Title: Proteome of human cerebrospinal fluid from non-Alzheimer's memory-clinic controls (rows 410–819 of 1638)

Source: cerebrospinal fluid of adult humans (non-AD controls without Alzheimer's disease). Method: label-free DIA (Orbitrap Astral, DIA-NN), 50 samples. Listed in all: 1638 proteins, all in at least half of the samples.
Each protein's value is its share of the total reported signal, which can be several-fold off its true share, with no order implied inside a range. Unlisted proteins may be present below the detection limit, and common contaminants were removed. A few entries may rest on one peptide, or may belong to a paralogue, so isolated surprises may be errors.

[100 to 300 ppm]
ADIPOQ; AEBP1; BASP1; C1QTNF5; C4BPA; C8B; C8G; CALY; CAMK2A; CARTPT; CBLN1; CD163; CD99L2.
CDH15; CFHR1; CLPP; CLSTN3; COCH; COLEC12; CPVL; CTSZ; DBI; DCC; DDR1; DNAH11; DNER.
EFCAB14; ENO1; EPDR1; EPPK1; EXTL2; FABP3; FAM174A; FCGR2A; FGFR3; FOLR2; FSTL4; FUCA2; GALE.
GALNT10; GDF11; GFRA2; GLO1; GOLM1; GOLM2; GPC1; GPNMB; GRIA4; HDGFL3; HEXA; HMOX1; IGFALS.
IGFBP3; IGFBP5; IGHV3-38; IGKV1-17; IGKV2D-29; IGLV1-40; IGLV2-11; IGLV3-9; IGSF21; INAFM1; JUP; KLKB1; L1CAM.
LAMP1; LCP1; LDHA; LGALS7; LTBP2; MAN1A1; MAN2A2; MANBA; MANSC1; MMP17; MSN; NELL1; NKX2-5.
NOTCH3; NPTX2; NRN1; NUP210L; NXPH4; OSCAR; OTUD6B; PCDH9; PCDHGC3; PCMT1; PI16; PLD4; PLXNB1.
PON3; PRCP; PREPL; PRKCSH; PROC; PROCR; PTPRG; PTPRN2; PVR; QSOX2; RAB33B; RECK; RNASE4.
RTN4R; S100A9; SELENBP1; SEMA4B; SGCE; SLC27A2; SORCS3; SPINT2; SPOCK2; SPOCK3; SRCAP; ST6GAL2; SYCP2.
TMEM132A; TNXB; TRIP13; TUFM; VASN; VCAM1; VSTM2A; WSCD1.

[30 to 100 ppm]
A0A0J9YY99 (Ig-like domain-containing protein); ABCA2; ABCC2; ACVR1B; ACYP2; ADA2; ADAM11; ADAM23; ADGRL3.
AHCY; AJAP1; ANG; ANGPTL7; ANXA2; APCS; APOC2; APOL1; ARG1.
ASAH1; ASB13; ASS1; ATP5F1B; ATP6AP2; B3GNT2; B4GALT1; BCAM; BCHE.
BLMH; C1QTNF3; C1QTNF4; CA4; CACHD1; CAMK2B; CAT; CBLN3; CBLN4.
CCDC13; CCK; CCN2; CD200; CD248; CD320; CD9; CDC37; CDH11.
CDH4; CDH5; CDH6; CEMIP; CHRDL1; CHST15; CLEC11A; CLN5; CLPX.
CNPY2; CNR1; CNTFR; CNTN4; CNTN6; CNTNAP2; COL2A1; COL3A1; COL4A2.
COL6A2; CPN2; CPS1; CREG1; CSPG4; CST6; CSTB; CTHRC1; CTSF.
CTSS; CXCL16; CYTL1; DDAH1; DEFA3; DGCR2; DLK2; DNASE2; DPP6.
DSC2; EEF1A1/EEF1A1P5; EFEMP2; EFNA5; EFNB1; EFNB2; ENO2; EPHA7; ESAM.
F11; F13B; F9; FANCM; FBLN2; FBLN7; FBN1; FCGR3A; FETUB.
FGL2; FOLR1; FSTL5; FTH1; FUCA1; GALNT13; GALNT2; GALNT7; GAS6.
GDA; GDI1; GFM2; GFRA1; GLDN; GOT2; GPLD1; GPR158; GSS.
H2AC4/H2AC11/H2AC7/…; H2BC12/H2BC12L/H2BC5/…; HABP2; HAVCR2; HCRT; HLA-H; HS6ST3; HSP90B1; HSPA13.
HSPA1A/HSPA1B; HSPA8; HSPA9; HSPB1; HTRA1; HYOU1; ICAM2; ICAM5; IGHV3-13.
IGHV3-43; IGHV3-73; IGHV3OR15-7; IGKV1-16; IGKV3D-7; IGLL1; IGLV2-14; IGLV2-18; IGLV2-23.
IGLV3-10; IGLV5-45; IGLV9-49; IL18BP; IL1RAP; IQGAP1; IQSEC2; ITGA1; ITIH3.
JAM3; KIAA0319L; KIAA1549L; KIFC1; LAIR1; LAMA2; LAMB1; LAMB2; LAMC1.
LBP; LGALS3; LINGO1; LIPA; LRPPRC; LSR; MACF1; MAG; MAN1C1.
MAN2A1; MAP2K7; MASP1; MEGF9; MGAT1; MIA; MINPP1; MLEC; MMP14.
MMRN2; MRC1; MST1; MSTN; MT2A/MT1G/MT1X; MT3; MVP; MXRA8; MYDGF.
NAGLU; NCMAP; NDRG2; NDRG4; NDUFA8; NENF; NID1; NID2; NPDC1.
NPPC; NPY; NRP1; NRP2; NTRK2; NUTF2; NXPH1; OLFM1; PAPLN.
PAPOLB; PAPPA2; PARK7; PCDH1; PCDH10; PCDH17; PCDHA8; PCDHAC2; PCDHGC5.
PCP4; PFN1; PGAM1; PGK1; PGRMC1; PITHD1; PKP1; PNPLA8; PODXL2.
PPIC; PRDX6; PRELP; PRG4; PRH1; QDPR; RNASE2; RNF212; S100A8.
SAE1; SAG; SCN3B; SCUBE2; SDF4; SEC23IP; SELL; SEMA3G; SEMA6A.
SERPINE2; SH2D3C; SHBG; SHROOM3; SIAE; SLC38A10; SLPI; SNED1; SOD2.
SORL1; SORT1; SPOCK1; SPON2; SPTBN1; SSC5D; SST; ST3GAL6; SUCLG1.
TAFA2; TAFA5; TAGLN; TALDO1; TCN2; TGFBR3; TGOLN2; TGS1; THBS2.
THBS4; TK2; TMEM125; TNR; TOP1; TRIM47; TRMT2A; TWSG1; TXNDC15.
TXNDC17; TXNDC5; VIM; VSTM2B; WBP2; WFDC2.